== Sh3d19 (SH3 domain containing 19), Rattus norvegicus [A0A8I6A086] ==

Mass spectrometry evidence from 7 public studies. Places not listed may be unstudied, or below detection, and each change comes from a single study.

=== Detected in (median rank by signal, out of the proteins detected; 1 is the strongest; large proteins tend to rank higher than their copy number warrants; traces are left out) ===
- bone marrow mesenchymal stromal cells — no. 3400 of 7300 (1 study)
- heart — no. 4400 of 6700 (1 study)
- kidney — no. 4800 of 7600 (2 studies, 4200 to 5300)

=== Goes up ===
- Tbx18 transduction vs GFP transduction, in neonatal rat ventricular myocytes in culture: 1.6-fold (n=5)

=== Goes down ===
- thapsigargin 200 nM (24 h) vs untreated, in rat INS-1E insulinoma cells: 1.3-fold (n=2)

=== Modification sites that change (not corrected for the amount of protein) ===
- S368 phosphorylation (D3Z8S0): aripiprazole vs untreated, in differentiated rat L6 myotubes: 2.2-fold higher (n=4)